Homo sapiens ITGB1 (Integrin beta-1) (entries 1 to 296 of 1481)

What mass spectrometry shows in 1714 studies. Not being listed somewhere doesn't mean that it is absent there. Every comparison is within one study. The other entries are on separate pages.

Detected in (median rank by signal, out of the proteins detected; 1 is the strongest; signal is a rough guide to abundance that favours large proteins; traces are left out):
• proximal tubular epithelial cells | no. 27 of 6400 (1 study)
• OV231 cells | no. 32 of 7200 (1 study)
• temporal artery | no. 27 of 4200 (1 study)
• hTERT-BJ-5ta fibroblasts | no. 22 of 2300 (1 study)
• valve interstitial cells | no. 40 of 7600 (1 study)
• PEO1 cells | no. 42 of 6300 (1 study)
• bladder cancer cell lines | no. 39 of 4900 (1 study)
• 3D bone model | no. 36 of 3300 (1 study)
• occipital artery | no. 41 of 4200 (1 study)
• MDA-MB-435 cells | no. 31 of 2000 (1 study)
• olfactory neuroepithelial cells | no. 40 of 2900 (1 study)
• renal proximal tubular epithelial cells | no. 66 of 7500 (1 study)
• N/TERT-1 keratinocytes | no. 64 of 6900 (1 study)
• renal proximal tubular epithelial cells (Homo sapiens with BK polyomavirus) | no. 68 of 7500 (1 study)
• HLE-B3 cells | no. 55 of 4600 (1 study)
• hepatic stellate cells | no. 65 of 6400 (1 study)
• DKFZ-BT66 cells | no. 64 of 5700 (1 study)
• ARPE-19 cells | no. 70 of 6600 (2 studies, 47 to 92)
• mesangial cells | no. 74 of 6800 (1 study)
• kidney tubular epithelial cells | no. 87 of 9200 (1 study)
• DKFZ-BT40 cells | no. 71 of 5600 (1 study)
• osteoblasts | no. 84 of 7100 (1 study)
• HFFF2 cells | no. 83 of 6700 (1 study)
• astrocytes (Homo sapiens with Human immunodeficiency virus 1 with Severe acute respiratory syndrome coronavirus 2) | no. 77 of 5600 (1 study)
• thoracic aorta | no. 86 of 6800 (1 study)
• HFE145 cells | no. 51 of 2400 (1 study)
• astrocytes (Homo sapiens with Severe acute respiratory syndrome coronavirus 2) | no. 79 of 5600 (1 study)
• fibroblasts (Homo sapiens with Human betaherpesvirus 5) | no. 89 of 6900 (1 study)
• synovial membrane | no. 90 of 7000 (1 study)
• fibroblasts | no. 82 of 5700 (6 studies, 45 to 140)
• placenta barrier model | no. 92 of 7000 (1 study)
• pericytes (Homo sapiens with Severe acute respiratory syndrome coronavirus 2) | no. 93 of 6500 (1 study)
• Calu-3 cells | no. 100 of 7400 (2 studies, 49 to 150)
• Tig120 fibroblasts | no. 69 of 3500 (1 study)
• cardiac endothelial cells | no. 110 of 8400 (1 study)
• 1BR3-hTERT cells | no. 110 of 7400 (1 study)
• giant cell tumor of bone cells | no. 100 of 7000 (1 study)
• SK-N-SH cells (Homo sapiens with Severe acute respiratory syndrome coronavirus 2) | no. 86 of 4600 (1 study)
• hTERT RPE-1 cells | no. 110 of 7100 (3 studies, 58 to 240)
• HFFF-TERT fibroblasts (Homo sapiens with Vaccinia virus) | no. 110 of 6900 (2 studies, 99 to 130)
• WI-38 cells | no. 68 of 2500 (1 study)
• lung endothelial cells | no. 130 of 8500 (1 study)
• iPSC-derived endothelial cells | no. 120 of 6700 (1 study)
• pericytes (Homo sapiens with Human immunodeficiency virus 1 with Severe acute respiratory syndrome coronavirus 2) | no. 120 of 6500 (1 study)
• colon submucosa/wall | no. 80 of 3000 (1 study)
• SNU-423 cells | no. 120 of 6600 (1 study)
• endothelial colony forming cells | no. 130 of 8300 (1 study)
• cancer-associated fibroblasts | no. 120 of 6700 (2 studies, 60 to 180)
• skin fibroblasts | no. 96 of 3900 (10 studies, middle half 81 to 120)
• bone marrow mesenchymal stromal cells | no. 110 of 4800 (2 studies, 64 to 150)
• liver endothelial cells | no. 140 of 8400 (1 study)
• HSMM-C3 cells | no. 100 of 4100 (1 study)
• HFF-1 cells (Homo sapiens with Human betaherpesvirus 5) | no. 120 of 5100 (1 study)
• low-grade serous ovarian carcinoma cell lines | no. 120 of 5500 (1 study)
• astrocytes | no. 100 of 4000 (3 studies, 85 to 140)
• kidney endothelial cells | no. 150 of 8500 (1 study)
• dermal fibroblasts | no. 120 of 5300 (10 studies, middle half 94 to 140)
• blood outgrowth endothelial cells | no. 150 of 8300 (1 study)
• RPTEC/TERT1 cells | no. 97 of 3300 (2 studies, 61 to 130)
• BJ-5ta cells | no. 140 of 6400 (1 study)
• cardiac fibroblasts | no. 96 of 3200 (2 studies, 94 to 98)
• fibroblasts (Homo sapiens with Murine respirovirus) | no. 150 of 7300 (1 study)
• iPSC-derived astrocytes | no. 140 of 6800 (4 studies, 120 to 170)
• Calu-3 cells (Homo sapiens with Severe acute respiratory syndrome coronavirus 2) | no. 150 of 7400 (4 studies, 89 to 190)
• brain endothelial cells | no. 160 of 8500 (1 study)
• aortic endothelial cells | no. 140 of 6100 (2 studies, 130 to 150)
• podocytes | no. 94 of 2700 (2 studies, 91 to 96)
• HFFF-TERT fibroblasts | no. 150 of 6900 (2 studies, 100 to 200)
• bone marrow stromal stem cells | no. 110 of 3700 (1 study)
• EGI-1 cells | no. 140 of 5800 (1 study)
• pancreatic cancer cell lines | no. 110 of 3500 (1 study)
• 1321N1 cells | no. 200 of 11000 (1 study)
• coronary artery smooth muscle cells | no. 120 of 3600 (2 studies)
• DU145 cells | no. 160 of 6200 (2 studies, 100 to 210)
• SU.86.86 cells | no. 180 of 7900 (1 study)
• KGN cells | no. 130 of 4100 (3 studies, 120 to 220)
• tumor | no. 160 of 6200 (1 study)
• MRC-5 cells (Homo sapiens with Simian adenovirus Y25 with Severe acute respiratory syndrome coronavirus 2) | no. 160 of 5900 (1 study)
• HUVEC | no. 160 of 6000 (7 studies, 47 to 380)
• SF188 cells | no. 110 of 2800 (1 study)
• HUVEC-CS cells | no. 160 of 5900 (1 study)
• cholangiocytes | no. 180 of 7500 (1 study)
• H4 cells | no. 150 of 5100 (1 study)
• brain microvascular endothelial cells | no. 150 of 4900 (5 studies, 110 to 210)
• bone marrow stromal cells | no. 110 of 2800 (2 studies, 90 to 130)
• glomerulus | no. 86 of 1600 (6 studies, 59 to 110)
• EBC-1 cells | no. 150 of 5000 (2 studies, 120 to 180)
• SKOV3-IP1 cells | no. 170 of 6300 (1 study)
• endothelial cells | no. 110 of 2700 (2 studies, 44 to 180)
• HBLAK cells | no. 110 of 2400 (1 study)
• HFF-1 cells | no. 150 of 4700 (4 studies, 140 to 190)
• hCMEC/D3 cells | no. 160 of 5500 (2 studies, 49 to 270)
• mesenchymal stem cells | no. 150 of 4800 (4 studies, 120 to 300)
• dermal lymphatic endothelial cells | no. 150 of 4600 (1 study)
• cortex-derived Silk-Ovarioids | no. 53 of 580 (1 study)
• ovarian clear cell carcinoma cells | no. 180 of 6100 (1 study)
• blood platelets | no. 120 of 2600 (4 studies, 67 to 230)
• liver sinusoidal endothelial cells | no. 190 of 6800 (1 study)
• OKF6/TERT1 cells | no. 150 of 4100 (1 study)
• infrarenal aorta | no. 110 of 2300 (1 study)
• BJ fibroblasts | no. 120 of 2500 (1 study)
• dermal microvascular endothelial cells | no. 190 of 6700 (2 studies, 170 to 210)
• internal thoracic artery endothelial cells | no. 130 of 3000 (1 study)
• MRC-5 cells | no. 140 of 3500 (3 studies, 130 to 160)
• SCaBER cells | no. 180 of 5400 (1 study)
• THP-1 macrophages (Homo sapiens with Vaccinia virus) | no. 200 of 7200 (1 study)
• SK-N-SH cells | no. 140 of 3300 (1 study)
• A549 cells (Homo sapiens with Human adenovirus C serotype 5) | no. 180 of 5600 (1 study)
• A549-hACE2 cells | no. 200 of 6700 (1 study)
• SK-OV-3 cells | no. 150 of 3900 (5 studies, 59 to 270)
• PC-3 cells | no. 190 of 5800 (10 studies, middle half 130 to 250)
• HFFF-TERT fibroblasts (Homo sapiens with Human betaherpesvirus 5) | no. 210 of 7000 (2 studies, 84 to 330)
• platelets | no. 140 of 3100 (7 studies, 61 to 200)
• HFF-1 cells (Homo sapiens with Monkeypox virus) | no. 140 of 3000 (1 study)
• iris | no. 130 of 2800 (1 study)
• IMR-90 cells | no. 220 of 7500 (1 study)
• AC16 cells (Homo sapiens with Severe acute respiratory syndrome coronavirus 2) | no. 170 of 4400 (1 study)
• U-87 MG cells | no. 180 of 5200 (4 studies, 97 to 190)
• iPSC-derived cardioids | no. 170 of 4600 (1 study)
• SNU-C5 cells | no. 230 of 8000 (1 study)
• LM2 cells | no. 220 of 7400 (1 study)
• SNU-C5 cells (Homo sapiens with Escherichia coli) | no. 240 of 9100 (1 study)
• LS180 cells | no. 270 of 11000 (1 study)
• trophectoderm stem cells | no. 140 of 3000 (1 study)
• A549 cells | no. 200 of 6100 (32 studies, middle half 160 to 290)
• synovial fibroblasts | no. 120 of 2200 (3 studies, 60 to 230)
• A549 cells (Homo sapiens with Simian adenovirus Y25 with Severe acute respiratory syndrome coronavirus 2) | no. 210 of 6400 (1 study)
• A549-hACE2 cells (Homo sapiens with Severe acute respiratory syndrome coronavirus 2) | no. 220 of 6700 (1 study)
• CFPAC-1 cells | no. 120 of 2200 (2 studies, 97 to 150)
• placental villi (Homo sapiens with Zika virus) | no. 150 of 3200 (1 study)
• myotubes | no. 130 of 2500 (3 studies, 56 to 200)
• AC16 cells | no. 210 of 6500 (2 studies, 200 to 230)
• testicular peritubular cells | no. 140 of 2600 (2 studies, 100 to 170)
• metastatic pancreatic ductal adenocarcinoma tumor | no. 220 of 7000 (1 study)
• luminal progenitor cells | no. 210 of 5800 (1 study)
• granulosa cells | no. 170 of 4000 (4 studies, 160 to 220)
• HFFF-TERT fibroblasts (Homo sapiens with human cytomegalovirus) | no. 210 of 5800 (1 study)
• medulla-derived Silk-Ovarioids | no. 66 of 580 (1 study)
• RMG-1 cells | no. 140 of 2500 (1 study)
• coronary artery endothelial cells | no. 170 of 3900 (4 studies, 72 to 410)
• appendix | no. 120 of 2000 (1 study)
• SGBS preadipocytes | no. 140 of 2600 (1 study)
• pericytes | no. 220 of 6500 (1 study)
• intrahepatic cholangiocarcinoma cell lines | no. 140 of 2700 (1 study)
• KYSE-270 cells | no. 250 of 8300 (1 study)
• femoral artery | no. 170 of 3600 (1 study)
• iPSC-derived myoblasts | no. 210 of 5700 (1 study)
• carotid artery | no. 98 of 1200 (2 studies, 58 to 140)
• SaOS-2 cells | no. 210 of 5400 (2 studies, 130 to 300)
• ERα-CALUX cells | no. 200 of 4700 (1 study)
• ACHN cells | no. 170 of 3400 (1 study)
• MFM223 and MDA-MB-231 cells | no. 240 of 6900 (1 study)
• RKO cells | no. 210 of 5200 (9 studies, middle half 170 to 480)
• placental villi | no. 170 of 3200 (1 study)
• HT-1080 cells | no. 200 of 4600 (4 studies, 91 to 340)
• RERF-LC-KJ cells | no. 170 of 3300 (1 study)
• epidermal keratinocytes | no. 160 of 2900 (3 studies, 68 to 350)
• MDA-MB-231 cells | no. 200 of 4100 (40 studies, middle half 150 to 300)
• JHOC-5 cells | no. 250 of 6900 (2 studies, 220 to 280)
• SK-N-SH cells (Homo sapiens with Japanese encephalitis virus) | no. 180 of 3200 (1 study)
• CaOV3 cells | no. 220 of 5000 (1 study)
• SK-N-SH cells (Homo sapiens with West Nile virus) | no. 180 of 3200 (1 study)
• A549-ACE2 cells (Homo sapiens with Severe acute respiratory syndrome-related coronavirus) | no. 240 of 5700 (1 study)
• U2OS cells | no. 220 of 4800 (20 studies, middle half 120 to 360)
• foreskin fibroblasts | no. 170 of 3000 (3 studies, 57 to 220)
• RCC4 cells | no. 250 of 6300 (1 study)
• 786-O cells | no. 130 of 1600 (3 studies, 97 to 170)
• meibomian gland carcinoma cells | no. 200 of 3800 (1 study)
• craniopharyngioma | no. 200 of 3600 (1 study)
• RPE1 cells | no. 180 of 3000 (6 studies, 110 to 250)
• fibroblasts (Homo sapiens with human cytomegalovirus) | no. 270 of 6600 (1 study)
• Huh7 cells | no. 270 of 6500 (14 studies, middle half 200 to 430)
• Capan-2 cells | no. 160 of 2400 (3 studies, 160 to 210)
• HPAF-II cells | no. 180 of 2700 (3 studies, 100 to 280)
• A549 cells (Homo sapiens with Influenza A virus) | no. 280 of 7100 (4 studies, 190 to 550)
• HPNE cells | no. 170 of 2600 (2 studies, 140 to 210)
• subcutaneous adipose tissue | no. 190 of 3100 (4 studies, 150 to 210)
• mitral valve | no. 150 of 1900 (2 studies, 110 to 190)
• adipose-derived stem cells | no. 190 of 3100 (1 study)
• brown adipocytes | no. 190 of 3100 (1 study)
• iPSC-derived astrocytes (Homo sapiens with JC polyomavirus) | no. 300 of 7600 (1 study)
• bone marrow mesenchymal stem cells | no. 220 of 4000 (3 studies, 120 to 230)
• spleen | no. 200 of 3200 (1 study)
• SK-MEL-147 cells | no. 310 of 8000 (1 study)
• HFFF2 cells (Homo sapiens with Human betaherpesvirus 5) | no. 280 of 6800 (1 study)
• SCC-25 cells | no. 200 of 3300 (1 study)
• OV81.2 cells | no. 300 of 7200 (1 study)
• BPH1 cells | no. 140 of 1600 (1 study)
• retinal pigment epithelium | no. 300 of 7100 (1 study)
• urothelial cells | no. 310 of 7500 (1 study)
• endometrial stromal cells | no. 130 of 1300 (1 study)
• BEAS-2B cells | no. 250 of 5100 (2 studies, 160 to 350)
• aortic smooth muscle cells | no. 260 of 5300 (1 study)
• LPS141 cells | no. 290 of 6600 (1 study)
• MDA-MB-231-LM2 cells | no. 270 of 5600 (1 study)
• T24 cells | no. 270 of 5700 (3 studies, 110 to 450)
• breast cell lines | no. 170 of 2300 (1 study)
• tumor pericytes | no. 270 of 5600 (1 study)
• QH cells | no. 210 of 3500 (1 study)
• pleura | no. 270 of 5500 (1 study)
• A-498 cells | no. 270 of 5300 (2 studies, 240 to 300)
• gastric cancer cell lines | no. 320 of 7500 (1 study)
• LX-2 cells | no. 320 of 7300 (2 studies, 95 to 540)
• aortic valve | no. 230 of 3800 (1 study)
• muscle-tendon tissue | no. 200 of 3000 (1 study)
• myoblasts | no. 190 of 2700 (2 studies, 110 to 270)
• lentoid bodies | no. 350 of 8700 (1 study)
• UM-UC-3 cells | no. 240 of 4100 (2 studies, 200 to 280)
• HGEK-16 gingival keratinocytes (Homo sapiens with Aggregatibacter actinomycetemcomitans) | no. 220 of 3300 (1 study)
• adipocytes | no. 230 of 3700 (2 studies, 83 to 370)
• HBEC3-KT cells | no. 260 of 4600 (1 study)
• HGEK-16 gingival keratinocytes | no. 210 of 3100 (1 study)
• umbilical vein endothelial cells | no. 240 of 4100 (6 studies, 170 to 480)
• urothelial cells (Homo sapiens with BK polyomavirus) | no. 330 of 7500 (1 study)
• carotid atherosclerotic plaque | no. 210 of 3000 (2 studies, 130 to 290)
• cultured adipocytes | no. 300 of 6000 (1 study)
• ECRF24 cells | no. 220 of 3300 (1 study)
• bronchial epithelial cells (Homo sapiens with Severe acute respiratory syndrome coronavirus 2) | no. 280 of 5400 (1 study)
• midbrain organoids | no. 300 of 6300 (1 study)
• VM-Cub-1 cells | no. 190 of 2400 (1 study)
• cervical squamous cell carcinoma cells | no. 310 of 6300 (1 study)
• Patu-T cells | no. 200 of 2800 (1 study)
• AsPC-1 cells | no. 250 of 4000 (3 studies, 220 to 310)
• keratinocytes | no. 250 of 4100 (6 studies, 130 to 530)
• WPMY-1 cells | no. 220 of 3100 (1 study)
• dental pulp stem cells | no. 260 of 4400 (1 study)
• BLM cells | no. 350 of 7700 (1 study)
• HaCaT cells (Homo sapiens with Human alphaherpesvirus 1) | no. 300 of 5800 (1 study)
• glomeruli | no. 110 of 790 (5 studies, 42 to 140)
• Huh7 cells (Homo sapiens with MERS coronavirus) | no. 330 of 6900 (1 study)
• uterosacral ligament | no. 120 of 870 (1 study)
• HCA2 fibroblasts | no. 180 of 2000 (1 study)
• MCF7 and T47D cells | no. 350 of 7400 (1 study)
• glioma stem cells | no. 340 of 7000 (3 studies, 230 to 530)
• Hs 578T cells | no. 300 of 5600 (2 studies, 100 to 510)
• Caki-1 cells | no. 190 of 2200 (3 studies, 140 to 370)
• paraganglioma | no. 240 of 3500 (1 study)
• skin tumor | no. 330 of 6500 (1 study)
• bronchial epithelial cells | no. 250 of 3700 (3 studies, 100 to 320)
• pancreatic neuroendocrine neoplasm | no. 350 of 7000 (1 study)
• HGEK-16 gingival keratinocytes (Homo sapiens with Aggregatibacter aphrophilus with Aggregatibacter actinomycetemcomitans) | no. 240 of 3300 (1 study)
• myospheres | no. 210 of 2500 (1 study)
• OECM-1 cells | no. 340 of 6700 (1 study)
• A549 cells (Homo sapiens with Severe acute respiratory syndrome coronavirus 2) | no. 270 of 4100 (4 studies, 160 to 440)
• HK-2 cells (Homo sapiens with Severe acute respiratory syndrome coronavirus 2) | no. 280 of 4300 (1 study)
• induced hepatocytes | no. 320 of 5900 (1 study)
• kidney tubules | no. 300 of 5000 (1 study)
• Hep3B2.1-7 cells | no. 340 of 6600 (1 study)
• TIG-3 cells | no. 350 of 6700 (1 study)
• NCI-H292 cells | no. 190 of 2000 (1 study)
• chorionic villi | no. 150 of 1100 (2 studies, 72 to 220)
• gingival epithelial cells | no. 150 of 1100 (1 study)
• HGEK-16 gingival keratinocytes (Homo sapiens with Aggregatibacter aphrophilus) | no. 250 of 3300 (1 study)
• HMC3 cells | no. 390 of 8100 (2 studies, 67 to 720)
• umbilical artery | no. 99 of 500 (1 study)
• CuFi-5 cells | no. 270 of 3700 (1 study)
• LM3 cells | no. 320 of 5300 (1 study)
• HCT-15 cells | no. 350 of 5900 (2 studies, 120 to 570)
• urinary bladder | no. 250 of 3100 (2 studies, 170 to 330)
• intestinal epithelial cell monolayers | no. 340 of 5500 (1 study)
• myoblasts (Homo sapiens with Zika virus) | no. 260 of 3300 (1 study)
• liver metastasis | no. 380 of 7000 (1 study)
• glioblastoma stem cells | no. 250 of 2900 (2 studies, 110 to 390)
• Panc-1 cells | no. 340 of 5300 (9 studies, middle half 240 to 350)
• SUM159PT cells | no. 340 of 5600 (6 studies, 140 to 970)
• ES-2 cells | no. 320 of 4800 (1 study)
• limbal epithelial stem cells | no. 300 of 4100 (1 study)
• NCI-H2030 cells | no. 350 of 5600 (2 studies, 300 to 390)
• ovarian carcinoma | no. 310 of 4400 (1 study)
• adipose tissue mast cells | no. 250 of 3000 (1 study)
• H1299 cells | no. 400 of 7300 (3 studies, 370 to 1000)
• HFF cells infected with parasites (Toxoplasma gondii with Homo sapiens) | no. 300 of 4000 (1 study)
• RT-112 cells | no. 240 of 2600 (1 study)
• BT-549 cells | no. 360 of 5900 (4 studies, 170 to 970)
• visceral adipose tissue | no. 220 of 2300 (3 studies, 160 to 260)
• Huh7 cells (Homo sapiens with SARS coronavirus) | no. 380 of 6500 (1 study)
• oral squamous cell carcinoma | no. 320 of 4600 (1 study)
• NCM460 cells | no. 170 of 1300 (1 study)
• cardiac microtissue | no. 280 of 3300 (1 study)
• trophoblast stem cells | no. 350 of 5200 (2 studies, 140 to 550)
• enteroids | no. 380 of 6300 (1 study)
• olfactory mucosa | no. 280 of 3300 (1 study)
• bronchial epithelial cells (Homo sapiens with Severe acute respiratory syndrome-related coronavirus) | no. 360 of 5400 (1 study)
• U251 cells | no. 360 of 5400 (3 studies, 280 to 620)
• Huh-7 Lunet cells | no. 250 of 2700 (1 study)
• cerebral thrombus | no. 110 of 530 (1 study)
• lung | no. 270 of 3100 (11 studies, middle half 190 to 340)
• pancreatic tumor | no. 350 of 5100 (4 studies, 170 to 470)
• HCCLM3 cells | no. 380 of 5800 (1 study)
• cardiac organoids | no. 360 of 5200 (2 studies, 290 to 420)
• SK-HEP-1 cells | no. 300 of 3600 (1 study)
• skeletal muscle myotubes | no. 290 of 3400 (2 studies, 200 to 380)
• inner limiting membrane | no. 130 of 670 (1 study)
• SNU-387 cells | no. 400 of 6300 (2 studies, 320 to 470)
• BeWo b30 cells | no. 320 of 4000 (1 study)
• choroid plexus organoids | no. 400 of 6300 (1 study)